## 2-Deoxypentitol

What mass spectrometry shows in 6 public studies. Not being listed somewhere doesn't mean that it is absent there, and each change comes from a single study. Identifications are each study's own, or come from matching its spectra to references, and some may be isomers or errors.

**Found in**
* blood plasma (Bos taurus) | 1 study
* uterine fluid (Bos taurus) | 1 study
* feces (Homo sapiens) | 1 study
* cerebellum (Homo sapiens) | 1 study
* inferior temporal gyrus (Homo sapiens) | 1 study
* heart (Mus musculus) | 1 study
* liver (Mus musculus) | 1 study
* urine (Rattus norvegicus) | 1 study

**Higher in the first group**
* cows that later developed metritis vs cows that did not, at calving, in uterine fluid of Holstein dairy cows: 1.6-fold (n=52)